ZFAND5, AN1-type zinc finger protein 5 in Homo sapiens [O76080]

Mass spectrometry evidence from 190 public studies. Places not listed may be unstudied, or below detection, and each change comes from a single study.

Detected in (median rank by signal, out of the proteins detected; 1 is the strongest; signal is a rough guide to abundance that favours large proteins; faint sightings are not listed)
- OPM-2 cells  no. 1000 of 8100 (1 study)
- LP-1 cells  no. 1200 of 8100 (1 study)
- germinal vesicle oocytes  no. 1600 of 6000 (1 study)
- MD55A3 cells  no. 2400 of 7700 (1 study)
- K029A cells  no. 2300 of 6600 (1 study)
- 2-cell embryo  no. 2300 of 6100 (1 study)
- KMS-34 cells  no. 2100 of 4700 (1 study)
- HAP1 cells  no. 2800 of 7200 (8 studies, middle half 1900 to 3800)
- THP-1 macrophages  no. 2800 of 7100 (1 study)
- colon cancer cells  no. 2800 of 6100 (1 study)
- cancer cell lines  no. 3100 of 7300 (1 study)
- OECM-1 cells  no. 3000 of 6700 (1 study)
- SUM159PT cells  no. 3200 of 7200 (1 study)
- fibroblasts (Homo sapiens with Human betaherpesvirus 5)  no. 3100 of 6900 (1 study)
- glioblastoma cells  no. 3200 of 7200 (1 study)
- prostate cancer cells  no. 3000 of 5800 (2 studies, 540 to 5400)
- double-positive cells  no. 3000 of 5800 (1 study)
- Flp-In T-REx 293 cells  no. 3700 of 8300 (1 study)
- neurons  no. 3100 of 5800 (1 study)
- Panc 10.05 cells  no. 3100 of 5500 (1 study)
- BT40 cells  no. 2900 of 4600 (1 study)
- embryonic stem cells  no. 3700 of 8000 (2 studies, 3300 to 4200)
- A375 cells  no. 3800 of 8000 (3 studies, 880 to 4000)
- mesangial cells  no. 3500 of 6800 (1 study)
- HEK293T cells  no. 3600 of 7100 (10 studies, middle half 2100 to 4800)
- stem cell-derived cerebral organoids  no. 3200 of 5600 (1 study)
- NCI-H1568 cells  no. 3600 of 7200 (1 study)
- lymphoma cell lines  no. 4200 of 9100 (1 study)
- LM2 cells  no. 3700 of 7400 (1 study)
- fibroblasts  no. 3600 of 6800 (1 study)
- mammary epithelial and breast cancer cell lines  no. 2900 of 4300 (1 study)
- blastocyst  no. 3400 of 5800 (1 study)
- HCT116 cells  no. 3800 of 7100 (10 studies, middle half 3300 to 4100)
- luminal progenitor cells  no. 3400 of 5800 (1 study)
- HFFF-TERT fibroblasts (Homo sapiens with human cytomegalovirus)  no. 3900 of 7300 (1 study)
- HEK293 cells  no. 4000 of 7700 (7 studies, 2600 to 5100)
- EBC-1 cells  no. 3900 of 7100 (1 study)
- MDA-MB-468 cells  no. 4800 of 11000 (1 study)
- A-498 cells  no. 3400 of 5300 (2 studies, 2300 to 4500)
- induced pluripotent stem cells  no. 4100 of 7900 (7 studies, 2900 to 5100)
- OCI-Ly1 cells  no. 4200 of 7900 (1 study)
- MM.1S cells  no. 3900 of 6800 (3 studies, 2800 to 4200)
- PANC-1 cells  no. 4100 of 7200 (2 studies, 3600 to 4500)
- AML cells  no. 3900 of 6600 (1 study)
- HaCaT cells (Homo sapiens with Human alphaherpesvirus 1)  no. 3700 of 5800 (1 study)
- Huh7 cells  no. 4700 of 9500 (2 studies, 4100 to 5400)
- MEL202 R625G-DEG cells  no. 4300 of 7900 (1 study)
- T-ALL cells  no. 4200 of 7500 (1 study)
- MDA-MB-231 cells  no. 4400 of 7800 (4 studies, 3700 to 5400)
- HFFF-TERT fibroblasts (Homo sapiens with Human betaherpesvirus 5)  no. 4500 of 7800 (1 study)
- foreskin fibroblasts  no. 4800 of 9000 (1 study)
- cultured breast cell line  no. 4300 of 6900 (1 study)
- mesenchymal stem cells  no. 4500 of 7500 (1 study)
- NCI-H1975 cells  no. 4600 of 7900 (1 study)
- SW480 cells  no. 4200 of 6500 (2 studies, 3400 to 5100)
- embryoid bodies  no. 5100 of 9500 (1 study)
- Jurkat cells  no. 4700 of 8100 (2 studies, 3900 to 5500)
- A549 cells (Homo sapiens with Simian adenovirus Y25 with Severe acute respiratory syndrome coronavirus 2)  no. 4200 of 6400 (1 study)
- cerebral organoids  no. 4100 of 6100 (1 study)
- SK-MEL-147 cells  no. 4700 of 8000 (1 study)
- OVCAR-8 cells  no. 4300 of 6600 (1 study)
- SK-N-BE(2) cells  no. 4400 of 6800 (2 studies, 3600 to 5100)
- Merkel cell carcinoma xenograft tumor (Homo sapiens with Mus musculus)  no. 5500 of 11000 (1 study)
- THP-1 cells  no. 4500 of 7100 (1 study)
- iPSC-derived dopaminergic neurons  no. 5000 of 8800 (1 study)
- WM239A cells  no. 4500 of 7100 (1 study)
- BE(2)-C cells  no. 4600 of 7400 (1 study)
- hESC-derived organoids  no. 4600 of 7200 (1 study)
- PC-3 cells  no. 5000 of 8300 (2 studies, 4000 to 6000)
- glioma stem cells  no. 4600 of 7000 (1 study)
- neural progenitor cells  no. 4700 of 7300 (3 studies, 2900 to 4800)
- HT-1080 cells  no. 5200 of 8900 (1 study)
- HT-29 cells  no. 5000 of 8300 (2 studies, 4700 to 5300)
- AsPC-1 cells  no. 4600 of 6700 (1 study)
- Ewing sarcoma cells  no. 4900 of 7300 (1 study)
- colon organoids  no. 4700 of 6800 (1 study)
- BT-549 cells  no. 5000 of 7500 (1 study)
- SK-MEL-2 cells  no. 5100 of 8000 (1 study)
- Flp-In 293 cells  no. 5000 of 7700 (1 study)
- microglia  no. 5000 of 7200 (1 study)
- NB1 cells  no. 5300 of 8300 (2 studies, 3700 to 6900)
- NCI-H2030 cells  no. 5200 of 7900 (1 study)
- RKO cells  no. 5100 of 7400 (1 study)
- A431 cells  no. 5300 of 7900 (1 study)
- KBM-7 cells  no. 5200 of 7500 (1 study)
- SW620 cells  no. 5300 of 7900 (1 study)
- trophectoderm-like cells  no. 5700 of 8600 (1 study)
- HepG2 cells  no. 5600 of 8200 (1 study)
- HaCaT cells  no. 5700 of 8400 (3 studies, 3000 to 6400)
- LNCaP cells  no. 5800 of 8800 (1 study)
- mammary xenograft tumor (Homo sapiens with Mus musculus)  no. 5700 of 8300 (1 study)
- BT-20 cells  no. 5700 of 8100 (1 study)
- SH-SY5Y cells  no. 5900 of 8900 (2 studies, 5400 to 6400)
- NCI-H660 cells  no. 6100 of 9500 (1 study)
- 1321N1 cells  no. 6700 of 11000 (1 study)
- ovarian tumor  no. 6200 of 8900 (1 study)
- SK-MEL-28 cells  no. 7200 of 11000 (1 study)
- LS180 cells  no. 7600 of 11000 (1 study)
- iPSC-derived cardiomyocytes  no. 7600 of 11000 (1 study)

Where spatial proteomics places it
- proteasome  HEK293 cells, A549 cells
- cytosol, including cytoskeleton  HCC827 cells, U251 cells

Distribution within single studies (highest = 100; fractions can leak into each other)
- prostate cancer cell lines 100, haematopoietic and lymphoid cancer cell lines 88, autonomic ganglia cancer cell lines 78, skin cancer cell lines 75, down to biliary tract cancer cell lines 31
- SK-BR-3 cells 100, HCC1954 cells 90, HCC1187 cells 76, HCC70 cells 74, down to MCF7 cells 38
- CAL-51 cells 100, SUM149PT cells 74, HCC1143 cells 69, MDA-MB-157 cells 68, down to T47D cells 36
- embryonic stem cells 100, embryoid bodies 63, foreskin fibroblasts 56
- embryonic stem cells 100, embryoid bodies 76, foreskin fibroblasts 49
- SEM cells 100, DND-41 cells 95, HPB-ALL cells 94, Kasumi-2 cells 86, down to BE-13 cells 27
- CAL-33 cells 100, HEK293T cells 48, Jurkat cells 39, SK-N-AS cells 34
- HuH-1 cells 100, Huh7 cells 93, HuH-6 cells 80, PLC/PRF/5 cells 73, down to HLE cells 23
- Panc 10.05 cells 100, PANC-1 cells 72, MIA PaCa-2 cells 41, AsPC-1 cells 40, down to SW1990 cells 23
- HuH-1 cells 100, Huh7 cells 92, Huh-6 cells 79, PLC/PRF/5 cells 73, down to PH5CM-LTb1 cells 17

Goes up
- nsp15 H235A EndoU mutant vs wild-type SARS-CoV-2 (72 h) — human stem cell-derived lung alveolar type II epithelial cells — 4.2-fold (n=3)
- nsp15 K290A EndoU mutant vs wild-type SARS-CoV-2 (72 h) — human stem cell-derived lung alveolar type II epithelial cells — 3.7-fold (n=3)
- EBV infection (2 days) vs uninfected — primary B cells isolated from human peripheral blood and cultured — 4.2-fold (n=3)
- EBV infection (4 days) vs uninfected — primary B cells isolated from human peripheral blood and cultured — 1.8-fold (n=3)
- EBV infection (7 days) vs uninfected — primary B cells isolated from human peripheral blood and cultured — 1.7-fold (n=3)
- everolimus vs DMSO — CT5-3hTERT cancer-associated fibroblast spheroids — 2.3-fold (n=3)
- orthochromatic stage vs polychromatophilic stage — FACS-sorted erythroid cells from in vitro differentiation of human CD34+ hematopoietic stem and progenitor cells — 1.8-fold (n=4)
- MG132 vs untreated, in wild type — cytosolic fraction of human HEK293 cells — 2.1-fold (n=3)
- MG132 vs DMSO in complete medium — human HEK293T cells — 5.5-fold (n=4)
- MG132 vs DMSO in cysteine-free medium — human HEK293T cells — 3.8-fold (n=4)
- MG132 (from 2 h after infection) vs no MG132, in vaccinia virus infection at 12 h — human HFFF-TERT fibroblasts — 6.3-fold (n=3)
- elesclomol with CuCl2 vs vehicle (DMSO) — human HT-1080 fibrosarcoma cells — 4-fold (n=3)
- RSL3 vs vehicle (DMSO) — human HT-1080 fibrosarcoma cells — 1.3-fold (n=3)
- 8 uM Bortezomib (4 h) vs untreated, proliferative cells — human IMR90 lung fibroblasts — 2.7-fold (n=4)
- 8 uM Bortezomib (4 h) vs untreated, senescent cells — human IMR90 lung fibroblasts — 3.1-fold (n=4)
- iPSC 201B7 vs parental dermal fibroblasts — human induced pluripotent stem cells 201B7 vs human dermal fibroblasts HDF1388 in culture — 6.7-fold (n=3)
- triciribine (6 h) vs DMSO (6 h) — human KASUMI-10 acute lymphoblastic leukemia cells — 1.6-fold (n=4)
- stimulation (anti-CD3/CD28, IL-12, IL-18, 18 h) vs IL-2 only — IL-2 expanded human MAIT cells isolated from blood and cultured — 6.4-fold (n=4)
- FGF2 (24 h) vs control — human MCF-7 breast cancer cells — quantified only in FGF2 24 h (n=3)
- FGF4 (24 h) vs control — human MCF-7 breast cancer cells — quantified only in FGF4 24 h (n=3)
- 3 nM carfilzomib (16 h) vs DMSO — human OPM2 multiple myeloma cells — 2.7-fold (n=3)
- RMC-7977 (168 h) vs DMSO — human PANC-1 pancreatic cancer cells — 1.7-fold (n=3)
- 10-fold excess cysteine vs complete medium (24 h) — human SKBR3 cells — 2.1-fold (n=3)
- VZV infection (48 h) vs uninfected — human SK-N-BE2 neuroblastoma cells — 1.7-fold (n=12)
- VZV infection (22 h) vs uninfected — human SK-N-BE2 neuroblastoma cells — 2-fold (n=4)
- VZV infection (30 h) vs uninfected — human SK-N-BE2 neuroblastoma cells — 1.9-fold (n=4)
- prostratin vs untreated — human U1 promonocytic cells latently infected with HIV-1 — 1.9-fold (n=3)
- 1 nM R1881 for 14 h vs DMSO — human VCaP prostate cancer cells after 2 days in hormone-deprived medium — 2.1-fold (n=3)
- 1 nM R1881 for 28 h vs DMSO — human VCaP prostate cancer cells after 2 days in hormone-deprived medium — 1.6-fold (n=3)

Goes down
- 22Rv1 prostate cancer cells vs benign RWPE-1 cells, both in MEM — human 22Rv1 prostate cancer cells vs human RWPE-1 benign prostate epithelial cells — 2-fold (n=3)
- riboflavin-deficient vs 1 µM riboflavin medium, 144 h — human A375 melanoma cells — 1.8-fold (n=5)
- A. baumannii outer membrane vesicles (100 μg/ml, 3 h) vs PBS — human A549 lung epithelial cells — 4.2-fold (n=5)
- tubercidin vs DMSO, SARS-CoV infected — human A549-ACE2 cells — 1.6-fold (n=4)
- tubercidin vs DMSO, SARS-CoV-2 infected — human A549-ACE2 cells — 1.8-fold (n=4)
- TGS1 knockdown vs control shRNA — human acute myeloid leukaemia cells — 1.6-fold (n=3)
- doxycycline-induced EWSR1-ERG knockdown vs untreated — human CHLA-25 Ewing sarcoma cells with doxycycline-inducible EWSR1-ERG shRNA — 2.4-fold (n=3)
- Torin vs DMSO — cultured human cells (FamC set) — 2-fold (n=4)
- cysteine vs untreated — human cultured cells — 1.7-fold (n=3)
- C7 (10 µM, 1 h) vs DMSO, both stimulated with bFGF — human D425 medulloblastoma cells — 1.3-fold (n=3)
- 14 days of differentiation (PBS) vs undifferentiated — human neural stem cells differentiated in culture for 14 days vs human neural stem cells in culture — 1.6-fold (n=3)
- embryoid bodies vs iPSCs — embryoid bodies differentiated from human hi12 iPSCs vs human hi12 induced pluripotent stem cells — 1.9-fold (n=3)
- embryoid body differentiation vs undifferentiated stem cells — embryoid bodies differentiated from human H9 embryonic stem cells vs human H9 embryonic stem cells — 1.6-fold (n=3)
- embryoid body differentiation vs undifferentiated stem cells — embryoid bodies differentiated from human HS980 embryonic stem cells vs human HS980 embryonic stem cells — 1.3-fold (n=3)
- Sendai virus (4 h) vs uninfected — human fibroblast cells — 1.4-fold (n=2)
- Sendai virus (6 h) vs uninfected — human fibroblast cells — 1.7-fold (n=2)
- Sendai virus (8 h) vs uninfected — human fibroblast cells — 2-fold (n=2)
- gefitinib-resistant HCC827/GR vs parental HCC827 — human HCC827 lung adenocarcinoma cells — 1.9-fold (n=3)
- MRPS27 knockout vs wild type — human HEK293 cells — quantified only in wild-type (n=4)
- BI03058451 (1 µM, 24 h) vs DMSO — human HEK293 cells — 3.1-fold (n=3)
- cycloheximide (100 µg/ml, 24 h) vs DMSO — human HEK293 cells — 3.1-fold (n=3)
- CC-885 (1 µM, 24 h) vs DMSO — human HEK293 cells — 2.7-fold (n=3)
- MFN2 knockout vs wild type — human HEK293 cells — 1.7-fold (n=5)
- hypoxia (1% O2, 1 week) vs normoxia (21% O2) — human HEK293 wild-type cells — 2.1-fold (n=3)
- MLN4924 (2 µM, 24 h) vs DMSO — human HEK293T cells — 2.2-fold (n=3)
- MLN4924 vs DMSO in complete medium — human HEK293T cells — 1.8-fold (n=4)
- MLN4924 vs DMSO in cysteine-free medium — human HEK293T cells — 2-fold (n=4)
- vaccinia virus 18 h vs 18 h mock — human HFFF-TERT fibroblasts — 2.3-fold (n=3)
- venetoclax-azacitidine resistant subline vs parental — human HL-60 acute myeloid leukemia cells — 1.8-fold (n=4)
- MERS-CoV infection (24 h) vs mock — human Huh7 hepatoma cells — 1.7-fold (n=3)
- 10 mM FAC with copper vs untreated — human Huh7 hepatoma cells — 1.5-fold (n=4)
- DMAG-17 (3 days) vs untreated — proliferative early-passage human IMR90 lung fibroblasts — 1.6-fold (n=3)
- Ngn2-induced neurons (18 days) vs hiPSCs — human hiPSC-derived Ngn2-induced neurons vs human hiPSCs — 3.7-fold (n=2)
- day 2 vs day 0 of neuronal differentiation — H9 human embryonic stem cells differentiating into induced neurons by NGN2 induction — 2.3-fold (n=2)
- day 4 vs day 0 of neuronal differentiation — H9 human embryonic stem cells differentiating into induced neurons by NGN2 induction — 3.3-fold (n=2)
- day 6 vs day 0 of neuronal differentiation — H9 human embryonic stem cells differentiating into induced neurons by NGN2 induction — 2.5-fold (n=2)
- day 8 vs day 0 of neuronal differentiation — H9 human embryonic stem cells differentiating into induced neurons by NGN2 induction — 2.4-fold (n=2); this study has 2 more such comparisons
- 9 days of differentiation vs undifferentiated iPSCs — human iPSC-derived NGN2-induced glial-free excitatory neurons (igNeurons) differentiated from iPSCs — 3.7-fold (n=3)
- day 40 neurons vs undifferentiated iPSCs — human iPSC-derived NGN2-induced glial-free excitatory neurons (igNeurons) differentiated from iPSCs — 1.5-fold (n=3)
- day 7 of neuronal induction vs undifferentiated iPSCs — human iPSC-derived cells carrying doxycycline-inducible NGN2, cultured feeder-free — 3.4-fold (n=3)
- day 14 of neuronal induction vs undifferentiated iPSCs — human iPSC-derived cells carrying doxycycline-inducible NGN2, cultured feeder-free — 5.4-fold (n=3)
- day 17 of differentiation vs day 0 — human induced pluripotent stem cells differentiated into keratinocytes in culture — 2.7-fold (n=5)
- day 3 of neuronal differentiation vs undifferentiated iPSCs — human KOLF2.1J iPSCs differentiated into neurons in culture — 2.1-fold (n=5)
- day 7 of neuronal differentiation vs undifferentiated iPSCs — human KOLF2.1J iPSCs differentiated into neurons in culture — 4.7-fold (n=5)
- day 10 of neuronal differentiation vs undifferentiated iPSCs — human KOLF2.1J iPSCs differentiated into neurons in culture — 3.6-fold (n=5)
- day 14 of neuronal differentiation vs undifferentiated iPSCs — human KOLF2.1J iPSCs differentiated into neurons in culture — 4.4-fold (n=5); this study has 2 more such comparisons
- day 4 of differentiation vs day 0 iPSCs — human Ff-I01 iPSCs differentiated into hepatocyte-like cells in 2D culture — 1.4-fold (n=2)
- day 7 of differentiation vs day 0 iPSCs — human Ff-I01 iPSCs differentiated into hepatocyte-like cells in 2D culture — 3.3-fold (n=3)
- day 9 of differentiation vs day 0 iPSCs — human Ff-I01 iPSCs differentiated into hepatocyte-like cells in 2D culture — 2.7-fold (n=3)
- day 11 of differentiation vs day 0 iPSCs — human Ff-I01 iPSCs differentiated into hepatocyte-like cells in 2D culture — 2.8-fold (n=3); this study has 3 more such comparisons
- pitavastatin (24 h) vs DMSO, in BRAF-inhibitor resistant cells — human K029A melanoma cells — 1.3-fold (n=3)
- MALAT1 knockdown vs negative control — human LM3 hepatocellular carcinoma cells — quantified only in control (n=3)
- long-term estrogen-deprived (LTED) vs parental, both serum-starved and unstimulated — human MCF7 breast cancer cells — 2-fold (n=3)
- long-term estrogen-deprived (LTED) cells in their own estrogen-free medium vs parental cells in normal medium — human MCF7 breast cancer cells — 2.3-fold (n=3)
- long-term estrogen deprivation vs parental regular medium — human MCF7 breast cancer cells — 2.6-fold (n=3)
- palbociclib (7 days) vs DMSO, in serum-containing medium — human MDA-MB-231 breast cancer cells — 1.4-fold (n=2)
- palbociclib (7 days) vs DMSO, serum-free medium for the last 24 h — human MDA-MB-231 breast cancer cells — 1.3-fold (n=3)
- dexamethasone plus spironolactone 10 µM vs solvent control — human MM1.S multiple myeloma cells — 2-fold (n=4)
- E14 (1 µM, 18 h) vs DMSO — human MM.1S multiple myeloma cells — 3.8-fold (n=4)
- ALKAL2 with lorlatinib vs ALKAL2 alone, 24 h — human NB1 neuroblastoma cells — 1.7-fold (n=2)
- IFN-γ (24 h) vs no IFN-γ, both with negative control siRNA — human NCI-H1944 lung adenocarcinoma cells — 2.7-fold (n=3)
- IFN-γ (48 h) vs no IFN-γ, both with negative control siRNA — human NCI-H1944 lung adenocarcinoma cells — 3.5-fold (n=3)
- compound T (48 h) vs DMSO — human NCI-H660 cells — 2.1-fold (n=3)
- doxycycline-induced CDS2 knockout vs DMSO vehicle — human OMM2.5 uveal melanoma cells expressing Cas9 with a doxycycline-inducible CDS2 sgRNA — 1.4-fold (n=3)
- wheldone (1 µM, 24 h) vs DMSO — human OV231 ovarian cancer cells — 1.6-fold (n=3)
- LDN-57444 (10 µM, 48 h) vs DMSO control — human OVCAR8 ovarian cancer cells — 1.5-fold (n=4)
- vvDD-IL2 vaccinia virus infection vs mock — human PANC-1 pancreatic carcinoma cells — 1.4-fold (n=4)
- PRLX-93936 (500 nM, 10 h) vs DMSO — human PANC-1 pancreatic cancer cells — 2.1-fold (n=3)
- 500 nM brequinar (7 days) vs DMSO — human PaTu-8902 pancreatic cancer cells — 1.8-fold (n=3)
- 5 uM brequinar (7 days) vs DMSO — human PaTu-8902 pancreatic cancer cells — 2.4-fold (n=3)
- 5 uM brequinar (24 h) vs DMSO — human PaTu-8988T pancreatic cancer cells — 1.4-fold (n=3)
- PC3 prostate cancer cells vs benign RWPE-1 cells, both in MEM — human PC3 prostate cancer cells vs human RWPE-1 benign prostate epithelial cells — quantified only in RWPE-1 MEM (n=3)
- compound T (48 h) vs DMSO — human PC3 cells — 2.3-fold (n=3)
- doxycycline-induced EWSR1-FLI1 knockdown vs untreated — human RD-ES Ewing sarcoma cells with doxycycline-inducible EWSR1-FLI1 shRNA — 1.5-fold (n=3)
- day 3 vs day 0 of neuronal induction, 2D culture — human ReNcell neural stem cells differentiated into neurons — 1.4-fold (n=2)
- day 8 vs day 0 of neuronal induction, 2D culture — human ReNcell neural stem cells differentiated into neurons — 2.2-fold (n=2)
- day 18 vs day 0 of neuronal induction, 2D culture — human ReNcell neural stem cells differentiated into neurons — 3.7-fold (n=2)
- day 3 vs day 0 of neuronal induction, 3D culture — human ReNcell neural stem cells differentiated into neurons — 1.6-fold (n=2); this study has 2 more such comparisons
- KSFM vs MEM culture medium in RWPE-1 cells — human RWPE-1 benign prostate epithelial cells — 2.1-fold (n=3)
- differentiation for 10 days vs undifferentiated, wild type — human SH-SY5Y neuroblastoma cells — 1.6-fold (n=3)
- doxycycline-induced EWSR1-FLI1 knockdown vs untreated — human SK-ES-1 Ewing sarcoma cells with doxycycline-inducible EWSR1-FLI1 shRNA — 1.8-fold (n=3)
- MVA infection (4 h) vs mock-infected (4 h) — PMA-differentiated human THP-1 macrophages — 3.9-fold (n=2)
- MVA infection (12 h) vs mock-infected (12 h) — PMA-differentiated human THP-1 macrophages — 24-fold (n=2)
- MVA infection with cytosine arabinoside (12 h) vs mock-infected (12 h) — PMA-differentiated human THP-1 macrophages — 16-fold (n=2)
- heat-inactivated MVA (12 h) vs mock-infected (12 h) — PMA-differentiated human THP-1 macrophages — 2-fold (n=2)
- DON vs untreated — human U1 promonocytic cells latently infected with HIV-1 — 1.8-fold (n=3)
- DON plus prostratin vs untreated — human U1 promonocytic cells latently infected with HIV-1 — 1.7-fold (n=3)
- temozolomide for 3 days vs untreated — human U251 glioblastoma cells under continuous temozolomide treatment — 2.5-fold (n=5)
- temozolomide for 6 days vs untreated — human U251 glioblastoma cells under continuous temozolomide treatment — 2.3-fold (n=5)
- temozolomide for 10 days vs untreated — human U251 glioblastoma cells under continuous temozolomide treatment — 1.7-fold (n=5)
- temozolomide for 13 days vs untreated — human U251 glioblastoma cells under continuous temozolomide treatment — 1.7-fold (n=5)
- temozolomide for 21 days vs untreated — human U251 glioblastoma cells under continuous temozolomide treatment — 1.6-fold (n=5)
- DON vs untreated — human U937 promonocytic cells — 2-fold (n=3)
- DON plus prostratin vs untreated — human U937 promonocytic cells — 1.7-fold (n=3)

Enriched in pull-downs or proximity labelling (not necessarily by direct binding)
- RPN11-tag pull-down vs untagged wild-type control, both crosslinked — streptavidin pull-downs from human HCT116 cells — quantified only in RPN11 bait (n=2)
- RPN1-biotin pull-down vs untagged wild-type control, not cross-linked — streptavidin pull-downs from human HCT116 cells — 3.3-fold (n=2)
- Kir2.1 Δ314-315 mutant BioID vs transmembrane control BioID — BirA*-FLAG bait BioID streptavidin pull-downs from human Flp-In T-REx 293 cells — 3.4-fold (n=3)
- TurboID::SQSTM1 pull-down vs TurboID alone — streptavidin pull-downs of biotinylated proteins from human HEK-293T cells transduced with lentiviral constructs — 6.2-fold (n=4)

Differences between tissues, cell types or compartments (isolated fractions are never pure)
- membrane/organelle fraction vs cytosol, resting cells — Homo sapiens CD4+ T cells — 2.2-fold lower (n=3)
- foreskin fibroblasts vs H9 embryonic stem cells — Homo sapiens — 1.8-fold lower (n=3)
- foreskin fibroblasts vs HS980 embryonic stem cells — Homo sapiens — 2-fold lower (n=3)
- HepG2 cells vs PH5CH hepatocytes — Homo sapiens — 2.7-fold lower (n=3)

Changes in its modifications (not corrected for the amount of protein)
- S48 phosphorylation (O76080): hypoxia and glucose deprivation vs normoxia and glucose-replete — human 5637 bladder cancer cells — quantified only in 5637 normoxia (n=3)
- S48 phosphorylation (O76080): orthochromatic stage vs polychromatophilic stage — FACS-sorted erythroid cells from in vitro differentiation of human CD34+ hematopoietic stem and progenitor cells — 2.7-fold higher (n=4)
- S48 phosphorylation (O76080): monkeypox virus infection (24 h) vs mock — human foreskin fibroblast HFF-1 cells — 1.7-fold lower (n=5)
- S48 phosphorylation (O76080): z-VAD-FMK added to carfilzomib vs carfilzomib alone — human MM.1S multiple myeloma cells — 2-fold lower (n=3)
- S48 phosphorylation (O76080): vvDD-IL2 vaccinia virus infection vs mock — human PANC-1 pancreatic carcinoma cells — 2.2-fold lower (n=4)
- S48 phosphorylation (O76080): okadaic acid vs untreated — human retinal pigment epithelial cells — 1.4-fold lower (n=3)
- S48 phosphorylation (O76080): DYRK1A(WT)-SFB overexpression vs parental — human RPE-1 retinal pigment epithelial cells — 1.7-fold higher (n=4)
- S48 phosphorylation (O76080): kinase-dead DYRK1A(K188R)-SFB vs wild-type DYRK1A-SFB overexpression — human RPE-1 retinal pigment epithelial cells — 2.3-fold lower (n=4)
- S48 phosphorylation (O76080): 2 µM rosiglitazone vs solvent control — differentiated human SGBS adipocytes at day 12 — 1.7-fold higher (n=4)
- S48 phosphorylation (O76080): 10 µM L41 (72 h) vs untreated — human U251 glioblastoma cells — 2.6-fold lower (n=4)
- S48 phosphorylation (O76080): 10 µM ALGERNON (72 h) vs untreated — human U251 glioblastoma cells — 2.5-fold lower (n=4)
- S58 phosphorylation (O76080): 18 nM carfilzomib (24 h) vs DMSO — human MM.1S multiple myeloma cells — 13-fold higher (n=3)
- S72 phosphorylation (O76080): okadaic acid vs untreated — human retinal pigment epithelial cells — 2.3-fold higher (n=3)